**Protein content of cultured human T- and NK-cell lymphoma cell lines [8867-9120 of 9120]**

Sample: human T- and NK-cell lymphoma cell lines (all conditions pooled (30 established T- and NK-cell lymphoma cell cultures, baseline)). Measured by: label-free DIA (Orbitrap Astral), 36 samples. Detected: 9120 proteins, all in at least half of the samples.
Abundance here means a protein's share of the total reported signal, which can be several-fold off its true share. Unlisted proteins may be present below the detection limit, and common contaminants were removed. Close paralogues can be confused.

8867. ADAM22 (Disintegrin and metalloproteinase domain-containing protein 22)  0.83 ppm, seen in 31 of 36
8868. CEBPB (CCAAT/enhancer-binding protein beta)  0.83 ppm, seen in 21 of 36
8869. PTPRK (Receptor-type tyrosine-protein phosphatase kappa)  0.83 ppm, seen in 25 of 36
8870. ZBTB5 (Zinc finger and BTB domain-containing protein 5)  0.82 ppm, seen in 32 of 36
8871. ASPHD2 (Aspartate beta-hydroxylase domain-containing protein 2)  0.82 ppm, seen in 27 of 36
8872. ULBP3 (UL16-binding protein 3)  0.82 ppm, seen in 24 of 36
8873. TSPAN9 (Tetraspanin-9)  0.82 ppm, seen in 20 of 36
8874. TJP3 (Tight junction protein ZO-3)  0.82 ppm, seen in 19 of 36
8875. SLAMF7 (SLAM family member 7)  0.82 ppm, seen in 19 of 36
8876. MYNN (Myoneurin)  0.81 ppm, seen in 26 of 36
8877. RIMS3 (Regulating synaptic membrane exocytosis protein 3)  0.81 ppm, seen in 20 of 36
8878. ZNF839 (Zinc finger protein 839)  0.81 ppm, seen in 24 of 36
8879. SNX24 (Sorting nexin-24)  0.81 ppm, seen in 23 of 36
8880. SIPA1L3 (Signal-induced proliferation-associated 1-like protein 3)  0.81 ppm, seen in 28 of 36
8881. BNIP3 (BCL2/adenovirus E1B 19 kDa protein-interacting protein 3)  0.81 ppm, seen in 19 of 36
8882. NBL1 (Neuroblastoma suppressor of tumorigenicity 1)  0.81 ppm, seen in 18 of 36
8883. CIBAR1 (CBY1-interacting BAR domain-containing protein 1)  0.81 ppm, seen in 18 of 36
8884. LGALS3BP (Galectin-3-binding protein)  0.8 ppm, seen in 18 of 36
8885. ZNF394 (Zinc finger protein 394)  0.8 ppm, seen in 32 of 36
8886. KIF3C (Kinesin-like protein KIF3C)  0.8 ppm, seen in 23 of 36
8887. CBX7 (Chromobox protein homolog 7)  0.8 ppm, seen in 19 of 36
8888. HYLS1 (Centriolar and ciliogenesis-associated protein HYLS1)  0.8 ppm, seen in 31 of 36
8889. PKP2 (Plakophilin-2)  0.79 ppm, seen in 18 of 36
8890. TTC8 (Tetratricopeptide repeat protein 8)  0.79 ppm, seen in 25 of 36
8891. ABCA1 (Phospholipid-transporting ATPase ABCA1)  0.79 ppm, seen in 26 of 36
8892. BCL2A1 (Bcl-2-related protein A1)  0.79 ppm, seen in 19 of 36
8893. MYH16 (Putative uncharacterized protein MYH16)  0.79 ppm, seen in 24 of 36
8894. PHLDA3 (Pleckstrin homology-like domain family A member 3)  0.79 ppm, seen in 19 of 36
8895. PDE5A (cGMP-specific 3',5'-cyclic phosphodiesterase)  0.79 ppm, seen in 21 of 36
8896. BMP1 (Bone morphogenetic protein 1)  0.79 ppm, seen in 21 of 36
8897. IGF2 (Insulin-like growth factor 2)  0.78 ppm, seen in 26 of 36
8898. PCSK7 (Proprotein convertase subtilisin/kexin type 7)  0.78 ppm, seen in 27 of 36
8899. PAOX (Peroxisomal N(1)-acetyl-spermine/spermidine oxidase)  0.78 ppm, seen in 19 of 36
8900. HERPUD2 (Homocysteine-responsive endoplasmic reticulum-resident ubiquitin-like domain member 2 protein)  0.78 ppm, seen in 28 of 36
8901. OAF (Out at first protein homolog)  0.78 ppm, seen in 18 of 36
8902. ANK1 (Ankyrin-1)  0.78 ppm, seen in 19 of 36
8903. TMEM200A (Transmembrane protein 200A)  0.78 ppm, seen in 20 of 36
8904. PLCXD1 (PI-PLC X domain-containing protein 1)  0.78 ppm, seen in 19 of 36
8905. MAFG (Transcription factor MafG)  0.77 ppm, seen in 18 of 36
8906. BANP (Protein BANP)  0.77 ppm, seen in 25 of 36
8907. MEGF9 (Multiple epidermal growth factor-like domains protein 9)  0.77 ppm, seen in 33 of 36
8908. TMEM44 (Transmembrane protein 44)  0.77 ppm, seen in 22 of 36
8909. G2E3 (G2/M phase-specific E3 ubiquitin-protein ligase)  0.77 ppm, seen in 26 of 36
8910. AUNIP (Aurora kinase A- and ninein-interacting protein)  0.76 ppm, seen in 26 of 36
8911. ADCK1 (AarF domain-containing protein kinase 1)  0.76 ppm, seen in 18 of 36
8912. TMEM126B (Complex I assembly factor TMEM126B, mitochondrial)  0.76 ppm, seen in 20 of 36
8913. MGAT4A (Alpha-1,3-mannosyl-glycoprotein 4-beta-N-acetylglucosaminyltransferase A)  0.76 ppm, seen in 18 of 36
8914. RBM47 (RNA-binding protein 47)  0.76 ppm, seen in 18 of 36
8915. GSTM2 (Glutathione S-transferase Mu 2)  0.76 ppm, seen in 19 of 36
8916. CPNE7 (Copine-7)  0.75 ppm, seen in 25 of 36
8917. MCM9 (DNA helicase MCM9)  0.75 ppm, seen in 35 of 36
8918. DOLPP1 (Dolichyldiphosphatase 1)  0.75 ppm, seen in 35 of 36
8919. PALB2 (Partner and localizer of BRCA2)  0.74 ppm
8920. TCEAL8 (Transcription elongation factor A protein-like 8)  0.74 ppm, seen in 23 of 36
8921. TMEM175 (Endosomal/lysosomal proton channel TMEM175)  0.74 ppm, seen in 19 of 36
8922. RREB1 (Ras-responsive element-binding protein 1)  0.74 ppm, seen in 18 of 36
8923. FZD6 (Frizzled-6)  0.74 ppm, seen in 20 of 36
8924. ZFP64 (Zinc finger protein 64)  0.74 ppm
8925. MNX1 (Motor neuron and pancreas homeobox protein 1)  0.73 ppm, seen in 19 of 36
8926. ZNF180 (Zinc finger protein 180)  0.72 ppm, seen in 26 of 36
8927. IQCE (IQ domain-containing protein E)  0.72 ppm, seen in 23 of 36
8928. C1orf74 (UPF0739 protein C1orf74)  0.72 ppm, seen in 19 of 36
8929. IGFBP7 (Insulin-like growth factor-binding protein 7)  0.72 ppm, seen in 19 of 36
8930. USPL1 (SUMO-specific isopeptidase USPL1)  0.71 ppm, seen in 29 of 36
8931. SGK3 (Serine/threonine-protein kinase Sgk3)  0.71 ppm, seen in 32 of 36
8932. HOXB6 (Homeobox protein Hox-B6)  0.71 ppm, seen in 22 of 36
8933. PEX12 (Peroxisome assembly protein 12)  0.7 ppm, seen in 21 of 36
8934. ZNF852 (Zinc finger protein 852)  0.7 ppm, seen in 22 of 36
8935. HPGD (15-hydroxyprostaglandin dehydrogenase [NAD(+)])  0.7 ppm, seen in 24 of 36
8936. HAPLN3 (Hyaluronan and proteoglycan link protein 3)  0.7 ppm, seen in 23 of 36
8937. EGLN2 (Prolyl hydroxylase EGLN2)  0.7 ppm, seen in 23 of 36
8938. NRP2 (Neuropilin-2)  0.69 ppm, seen in 20 of 36
8939. MYO1D (Unconventional myosin-Id)  0.69 ppm, seen in 25 of 36
8940. PXDN (Peroxidasin homolog)  0.69 ppm, seen in 20 of 36
8941. NECTIN3 (Nectin-3)  0.69 ppm, seen in 23 of 36
8942. SLC29A2 (Equilibrative nucleoside transporter 2)  0.69 ppm, seen in 26 of 36
8943. PPP1R3F (Protein phosphatase 1 regulatory subunit 3F)  0.69 ppm, seen in 22 of 36
8944. PBLD (Phenazine biosynthesis-like domain-containing protein)  0.68 ppm, seen in 22 of 36
8945. ZNF707 (Zinc finger protein 707)  0.68 ppm, seen in 23 of 36
8946. CDC14B (Dual specificity protein phosphatase CDC14B)  0.68 ppm, seen in 18 of 36
8947. ZNF432 (Zinc finger protein 432)  0.68 ppm, seen in 34 of 36
8948. LY96 (Lymphocyte antigen 96)  0.68 ppm, seen in 19 of 36
8949. TNS1 (Tensin-1)  0.68 ppm, seen in 20 of 36
8950. KIF24 (Kinesin-like protein KIF24)  0.68 ppm, seen in 33 of 36
8951. RSRP1 (Arginine/serine-rich protein 1)  0.68 ppm, seen in 21 of 36
8952. USP35 (Ubiquitin carboxyl-terminal hydrolase 35)  0.68 ppm, seen in 26 of 36
8953. ZNF335 (Zinc finger protein 335)  0.68 ppm, seen in 26 of 36
8954. ZNF805 (Zinc finger protein 805)  0.67 ppm, seen in 25 of 36
8955. SLC36A4 (Neutral amino acid uniporter 4)  0.67 ppm, seen in 26 of 36
8956. FSIP1 (Fibrous sheath-interacting protein 1)  0.67 ppm, seen in 27 of 36
8957. IQCJ-SCHIP1 (IQCJ-SCHIP1 readthrough transcript protein)  0.67 ppm, seen in 22 of 36
8958. ENPP2 (Autotaxin)  0.67 ppm, seen in 24 of 36
8959. CAPRIN2 (Caprin-2)  0.67 ppm, seen in 22 of 36
8960. MT-ND4 (NADH-ubiquinone oxidoreductase chain 4)  0.67 ppm, seen in 24 of 36
8961. MYO15B (Unconventional myosin-XVB)  0.67 ppm, seen in 18 of 36
8962. TCAIM (T-cell activation inhibitor, mitochondrial)  0.67 ppm, seen in 23 of 36
8963. TRIM44 (Tripartite motif-containing protein 44)  0.66 ppm, seen in 21 of 36
8964. CYP1B1 (Cytochrome P450 1B1)  0.66 ppm, seen in 18 of 36
8965. FMO4 (Dimethylaniline monooxygenase [N-oxide-forming] 4)  0.66 ppm, seen in 21 of 36
8966. NFIL3 (Nuclear factor interleukin-3-regulated protein)  0.66 ppm, seen in 26 of 36
8967. CCDC34 (Coiled-coil domain-containing protein 34)  0.66 ppm, seen in 23 of 36
8968. TRAK2 (Trafficking kinesin-binding protein 2)  0.66 ppm, seen in 26 of 36
8969. SLC35C2 (Solute carrier family 35 member C2)  0.65 ppm, seen in 21 of 36
8970. SMURF1 (E3 ubiquitin-protein ligase SMURF1)  0.65 ppm, seen in 24 of 36
8971. HEG1 (Protein HEG homolog 1)  0.65 ppm, seen in 18 of 36
8972. TMEM184B (Transmembrane protein 184B)  0.65 ppm, seen in 23 of 36
8973. MTCL1 (Microtubule cross-linking factor 1)  0.65 ppm, seen in 19 of 36
8974. DCUN1D2 (DCN1-like protein 2)  0.65 ppm, seen in 27 of 36
8975. RAB3C (Ras-related protein Rab-3C)  0.65 ppm, seen in 30 of 36
8976. ZBTB39 (Zinc finger and BTB domain-containing protein 39)  0.64 ppm, seen in 28 of 36
8977. ENKD1 (Enkurin domain-containing protein 1)  0.64 ppm, seen in 18 of 36
8978. RPL26L1 (Ribosomal protein uL24-like)  0.64 ppm, seen in 28 of 36
8979. RWDD2A (RWD domain-containing protein 2A)  0.64 ppm, seen in 26 of 36
8980. TSPAN13 (Tetraspanin-13)  0.63 ppm, seen in 18 of 36
8981. ZNF14 (Zinc finger protein 14)  0.63 ppm, seen in 21 of 36
8982. FBXO44 (F-box only protein 44)  0.63 ppm, seen in 19 of 36
8983. COL2A1 (Collagen alpha-1(II) chain)  0.63 ppm, seen in 23 of 36
8984. LRRC61 (Leucine-rich repeat-containing protein 61)  0.63 ppm, seen in 19 of 36
8985. SPRED1 (Sprouty-related, EVH1 domain-containing protein 1)  0.63 ppm, seen in 21 of 36
8986. TIMM17A (Mitochondrial import inner membrane translocase subunit Tim17-A)  0.62 ppm, seen in 24 of 36
8987. RGPD5 (RANBP2-like and GRIP domain-containing protein 5/6)  0.62 ppm, seen in 19 of 36
8988. STOML1 (Stomatin-like protein 1)  0.62 ppm, seen in 23 of 36
8989. CAV1 (Caveolin-1)  0.62 ppm, seen in 21 of 36
8990. EPSTI1 (Epithelial-stromal interaction protein 1)  0.62 ppm, seen in 19 of 36
8991. AGO4 (Protein argonaute-4)  0.62 ppm, seen in 24 of 36
8992. UNC93B1 (Protein unc-93 homolog B1)  0.62 ppm, seen in 26 of 36
8993. ANO8 (Anoctamin-8)  0.62 ppm, seen in 22 of 36
8994. PTPN14 (Tyrosine-protein phosphatase non-receptor type 14)  0.61 ppm, seen in 18 of 36
8995. ZYG11A (Protein zyg-11 homolog A)  0.61 ppm, seen in 23 of 36
8996. CDR2L (Cerebellar degeneration-related protein 2-like)  0.61 ppm, seen in 23 of 36
8997. ZNF652 (Zinc finger protein 652)  0.6 ppm, seen in 25 of 36
8998. GPC1 (Glypican-1)  0.6 ppm, seen in 24 of 36
8999. NEMP2 (Nuclear envelope integral membrane protein 2)  0.6 ppm, seen in 23 of 36
9000. MTTP (Microsomal triglyceride transfer protein large subunit)  0.6 ppm, seen in 20 of 36
9001. MSANTD7 (Myb/SANT-like DNA-binding domain-containing protein 7)  0.6 ppm, seen in 19 of 36
9002. STRADB (STE20-related kinase adapter protein beta)  0.6 ppm, seen in 24 of 36
9003. TNFRSF14 (Tumor necrosis factor receptor superfamily member 14)  0.59 ppm, seen in 21 of 36
9004. TNFRSF1A (Tumor necrosis factor receptor superfamily member 1A)  0.59 ppm, seen in 24 of 36
9005. ITGA2 (Integrin alpha-2)  0.59 ppm, seen in 19 of 36
9006. KDELR3 (ER lumen protein-retaining receptor 3)  0.59 ppm, seen in 20 of 36
9007. CEP162 (Centrosomal protein of 162 kDa)  0.59 ppm, seen in 31 of 36
9008. NBPF1 (NBPF family member NBPF1)  0.59 ppm, seen in 18 of 36
9009. ATP7B (Copper-transporting ATPase 2)  0.58 ppm, seen in 21 of 36
9010. SPSB3 (SPRY domain-containing SOCS box protein 3)  0.58 ppm, seen in 22 of 36
9011. ADGRL2 (Adhesion G protein-coupled receptor L2)  0.57 ppm, seen in 29 of 36
9012. ATP6V1G2 (V-type proton ATPase subunit G 2)  0.57 ppm, seen in 26 of 36
9013. DPF1 (Zinc finger protein neuro-d4)  0.56 ppm, seen in 20 of 36
9014. MSC (Musculin)  0.56 ppm, seen in 18 of 36
9015. CLCN2 (Chloride channel protein 2)  0.56 ppm, seen in 19 of 36
9016. C4orf54 (Uncharacterized protein C4orf54)  0.56 ppm, seen in 24 of 36
9017. KLHL24 (Kelch-like protein 24)  0.56 ppm, seen in 26 of 36
9018. HDAC9 (Histone deacetylase 9)  0.56 ppm, seen in 23 of 36
9019. CACNB3 (Voltage-dependent L-type calcium channel subunit beta-3)  0.55 ppm, seen in 23 of 36
9020. C1orf53 (Uncharacterized protein C1orf53)  0.55 ppm, seen in 25 of 36
9021. SLC25A33 (Solute carrier family 25 member 33)  0.55 ppm, seen in 18 of 36
9022. RNF157 (E3 ubiquitin ligase RNF157)  0.54 ppm, seen in 20 of 36
9023. EXOG (Nuclease EXOG, mitochondrial)  0.54 ppm, seen in 24 of 36
9024. ZNF485 (Zinc finger protein 485)  0.54 ppm, seen in 19 of 36
9025. NAA60 (N-alpha-acetyltransferase 60)  0.54 ppm, seen in 24 of 36
9026. FBXW7 (F-box/WD repeat-containing protein 7)  0.54 ppm, seen in 30 of 36
9027. ZNF480 (Zinc finger protein 480)  0.53 ppm, seen in 21 of 36
9028. SPARC (SPARC)  0.53 ppm, seen in 22 of 36
9029. PLCD1 (1-phosphatidylinositol 4,5-bisphosphate phosphodiesterase delta-1)  0.53 ppm, seen in 24 of 36
9030. SNRPN (Small nuclear ribonucleoprotein-associated protein N)  0.52 ppm, seen in 18 of 36
9031. ZNF77 (Zinc finger protein 77)  0.52 ppm, seen in 23 of 36
9032. TRPM7 (Transient receptor potential cation channel subfamily M member 7)  0.52 ppm, seen in 30 of 36
9033. HINFP (Histone H4 transcription factor)  0.52 ppm, seen in 24 of 36
9034. COL19A1 (Collagen alpha-1(XIX) chain)  0.51 ppm, seen in 19 of 36
9035. ENTPD7 (Ectonucleoside triphosphate diphosphohydrolase 7)  0.51 ppm, seen in 20 of 36
9036. SAYSD1 (SAYSvFN domain-containing protein 1)  0.51 ppm, seen in 25 of 36
9037. FOXP2 (Forkhead box protein P2)  0.51 ppm, seen in 18 of 36
9038. PTPRD (Receptor-type tyrosine-protein phosphatase delta)  0.51 ppm, seen in 18 of 36
9039. CSRNP1 (Cysteine/serine-rich nuclear protein 1)  0.5 ppm, seen in 18 of 36
9040. ACY3 (N-acyl-aromatic-L-amino acid amidohydrolase (carboxylate-forming))  0.49 ppm, seen in 23 of 36
9041. PCNX1 (Pecanex-like protein 1)  0.49 ppm, seen in 28 of 36
9042. PRKCE (Protein kinase C epsilon type)  0.49 ppm, seen in 19 of 36
9043. ACBD4 (Acyl-CoA-binding domain-containing protein 4)  0.49 ppm, seen in 20 of 36
9044. TGFBR2 (TGF-beta receptor type-2)  0.49 ppm, seen in 19 of 36
9045. SEMA7A (Semaphorin-7A)  0.49 ppm, seen in 20 of 36
9046. CAMKK1 (Calcium/calmodulin-dependent protein kinase kinase 1)  0.48 ppm, seen in 24 of 36
9047. SGSM2 (Small G protein signaling modulator 2)  0.48 ppm, seen in 25 of 36
9048. MRC2 (C-type mannose receptor 2)  0.48 ppm, seen in 21 of 36
9049. COL22A1 (Collagen alpha-1(XXII) chain)  0.48 ppm, seen in 21 of 36
9050. SFXN2 (Sideroflexin-2)  0.47 ppm, seen in 19 of 36
9051. MUL1 (Mitochondrial ubiquitin ligase activator of NFKB 1)  0.47 ppm, seen in 19 of 36
9052. SPRED2 (Sprouty-related, EVH1 domain-containing protein 2)  0.47 ppm, seen in 19 of 36
9053. NHSL1 (NHS-like protein 1)  0.47 ppm, seen in 23 of 36
9054. RAB11FIP4 (Rab11 family-interacting protein 4)  0.46 ppm, seen in 19 of 36
9055. ZSCAN12 (Zinc finger and SCAN domain-containing protein 12)  0.46 ppm, seen in 24 of 36
9056. SLC25A25 (Mitochondrial adenyl nucleotide antiporter SLC25A25)  0.45 ppm, seen in 26 of 36
9057. EEIG1 (Early estrogen-induced gene 1 protein)  0.45 ppm, seen in 20 of 36
9058. TRIB3 (Tribbles homolog 3)  0.45 ppm, seen in 22 of 36
9059. TNFRSF9 (Tumor necrosis factor receptor superfamily member 9)  0.45 ppm, seen in 18 of 36
9060. SLC7A11 (Cystine/glutamate transporter)  0.45 ppm, seen in 25 of 36
9061. C2orf74 (Uncharacterized protein C2orf74)  0.45 ppm, seen in 19 of 36
9062. ZNF107 (Zinc finger protein 107)  0.44 ppm, seen in 23 of 36
9063. APOOL (MICOS complex subunit MIC27)  0.44 ppm, seen in 19 of 36
9064. TIGD5 (Tigger transposable element-derived protein 5)  0.44 ppm, seen in 21 of 36
9065. KIF13A (Kinesin-like protein KIF13A)  0.44 ppm, seen in 31 of 36
9066. RBM43 (RNA-binding protein 43)  0.43 ppm, seen in 21 of 36
9067. IRX5 (Iroquois-class homeodomain protein IRX-5)  0.42 ppm, seen in 24 of 36
9068. PPARG (Peroxisome proliferator-activated receptor gamma)  0.42 ppm, seen in 18 of 36
9069. PDIK1L (Serine/threonine-protein kinase PDIK1L)  0.42 ppm, seen in 28 of 36
9070. MAGEF1 (Melanoma-associated antigen F1)  0.42 ppm, seen in 19 of 36
9071. TNFAIP8L1 (Tumor necrosis factor alpha-induced protein 8-like protein 1)  0.41 ppm, seen in 25 of 36
9072. ABCD1 (ATP-binding cassette sub-family D member 1)  0.4 ppm, seen in 25 of 36
9073. NOL4L (Nucleolar protein 4-like)  0.4 ppm, seen in 18 of 36
9074. RMND1 (Required for meiotic nuclear division protein 1 homolog)  0.39 ppm, seen in 21 of 36
9075. LRP11 (Low-density lipoprotein receptor-related protein 11)  0.39 ppm, seen in 20 of 36
9076. CTSO (Cathepsin O)  0.39 ppm, seen in 27 of 36
9077. HIPK1 (Homeodomain-interacting protein kinase 1)  0.38 ppm, seen in 22 of 36
9078. ZNF426 (Zinc finger protein 426)  0.38 ppm, seen in 18 of 36
9079. ZFP37 (Zinc finger protein 37 homolog)  0.38 ppm, seen in 21 of 36
9080. UQCC3 (Ubiquinol-cytochrome-c reductase complex assembly factor 3)  0.38 ppm, seen in 20 of 36
9081. TGFBR3 (Transforming growth factor beta receptor type 3)  0.37 ppm, seen in 19 of 36
9082. ZNF337 (Zinc finger protein 337)  0.36 ppm, seen in 25 of 36
9083. BICDL1 (BICD family-like cargo adapter 1)  0.36 ppm, seen in 21 of 36
9084. USP53 (Ubiquitin carboxyl-terminal hydrolase 53)  0.36 ppm, seen in 20 of 36
9085. CCDC171 (Coiled-coil domain-containing protein 171)  0.36 ppm, seen in 22 of 36
9086. ZNF623 (Zinc finger protein 623)  0.35 ppm, seen in 19 of 36
9087. ZNF45 (Zinc finger protein 45)  0.35 ppm, seen in 19 of 36
9088. ZSCAN25 (Zinc finger and SCAN domain-containing protein 25)  0.35 ppm, seen in 22 of 36
9089. MCTP1 (Multiple C2 and transmembrane domain-containing protein 1)  0.35 ppm, seen in 18 of 36
9090. NAIF1 (Nuclear apoptosis-inducing factor 1)  0.35 ppm, seen in 22 of 36
9091. MED12L (Mediator of RNA polymerase II transcription subunit 12-like protein)  0.35 ppm, seen in 20 of 36
9092. USP30 (Ubiquitin carboxyl-terminal hydrolase 30)  0.35 ppm, seen in 21 of 36
9093. ZDHHC2 (Palmitoyltransferase ZDHHC2)  0.34 ppm, seen in 20 of 36
9094. ZNF664 (Zinc finger protein 664)  0.34 ppm, seen in 21 of 36
9095. MEX3A (RNA-binding protein MEX3A)  0.34 ppm, seen in 19 of 36
9096. ZNF597 (Zinc finger protein 597)  0.34 ppm, seen in 24 of 36
9097. KCTD7 (BTB/POZ domain-containing protein KCTD7)  0.33 ppm, seen in 20 of 36
9098. L1RE1 (LINE-1 retrotransposable element ORF1 protein)  0.33 ppm, seen in 19 of 36
9099. HYAL3 (Hyaluronidase-3)  0.32 ppm, seen in 20 of 36
9100. ITGB3 (Integrin beta-3)  0.32 ppm, seen in 19 of 36
9101. ZNF420 (Zinc finger protein 420)  0.32 ppm, seen in 18 of 36
9102. FADS3 (Fatty acid desaturase 3)  0.31 ppm, seen in 20 of 36
9103. COL4A2 (Collagen alpha-2(IV) chain)  0.31 ppm, seen in 19 of 36
9104. TBKBP1 (TANK-binding kinase 1-binding protein 1)  0.3 ppm, seen in 20 of 36
9105. ANKRD13B (Ankyrin repeat domain-containing protein 13B)  0.3 ppm, seen in 18 of 36
9106. ZNF7 (Zinc finger protein 7)  0.3 ppm, seen in 21 of 36
9107. ARHGAP23 (Rho GTPase-activating protein 23)  0.29 ppm, seen in 18 of 36
9108. ADCK5 (Uncharacterized aarF domain-containing protein kinase 5)  0.29 ppm, seen in 18 of 36
9109. FHL2 (Four and a half LIM domains protein 2)  0.29 ppm, seen in 21 of 36
9110. ZNF587B (Zinc finger protein 587B)  0.28 ppm, seen in 19 of 36
9111. EPB41L5 (Band 4.1-like protein 5)  0.27 ppm, seen in 18 of 36
9112. ST6GALNAC4 (Alpha-N-acetyl-neuraminyl-2,3-beta-galactosyl-1,3-N-acetyl-galactosaminide alpha-2,6-sialyltransferase)  0.25 ppm, seen in 18 of 36
9113. MPP7 (MAGUK p55 subfamily member 7)  0.24 ppm, seen in 20 of 36
9114. RNFT2 (E3 ubiquitin-protein ligase RNFT2)  0.23 ppm, seen in 21 of 36
9115. ZFP62 (Zinc finger protein 62 homolog)  0.23 ppm, seen in 23 of 36
9116. EPB41L3 (Band 4.1-like protein 3)  0.21 ppm, seen in 18 of 36
9117. ZNF333 (Zinc finger protein 333)  0.21 ppm, seen in 18 of 36
9118. DNMT3B (DNA (cytosine-5)-methyltransferase 3B)  0.2 ppm, seen in 18 of 36
9119. ZNF792 (Zinc finger protein 792)  0.2 ppm, seen in 18 of 36
9120. TOMM20 (Mitochondrial import receptor subunit TOM20 homolog)  0.13 ppm, seen in 22 of 36